## CHLRE_03g204300v5 – (1 of 546) 2.7.11.1 - Non-specific serine/threonine protein kinase / Threonine-specific protein kinase in Chlamydomonas reinhardtii

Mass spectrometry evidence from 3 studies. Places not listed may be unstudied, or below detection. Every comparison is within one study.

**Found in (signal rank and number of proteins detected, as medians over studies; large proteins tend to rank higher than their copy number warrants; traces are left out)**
• cultured cells; rank 2800 of 9200 (2 studies, 2400 to 3200)

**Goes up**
• high light for 24 h vs normal light, in Chlamydomonas reinhardtii cells grown photoautotrophically in TP medium (strains CC-124, CC-125 and CC-4375 IFT46::YFP): 1.7-fold (n=12)

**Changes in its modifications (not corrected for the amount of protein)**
• S77 phosphorylation (CHLRE_03g204300v5): high light for 24 h vs normal light, in Chlamydomonas reinhardtii cells grown photoautotrophically in TP medium (strains CC-124, CC-125 and CC-4375 IFT46::YFP): 2.8-fold lower (n=12)